== ST3GAL3 (Uncharacterized protein), Gallus gallus ==

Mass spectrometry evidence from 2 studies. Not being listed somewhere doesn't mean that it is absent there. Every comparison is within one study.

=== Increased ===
• day 15 vs day 1 of chondrogenic culture — chondrogenic micromass cultures from chicken embryonic limb bud chondroprogenitor cells — 3.4x (n=3)
• day 6 vs day 1 of chondrogenic culture — chondrogenic micromass cultures from chicken embryonic limb bud chondroprogenitor cells — 2.1x (n=3)

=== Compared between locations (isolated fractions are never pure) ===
• migrasomes (collagen) vs cell body — Gallus gallus embryo cells — 1.9x higher (n=3)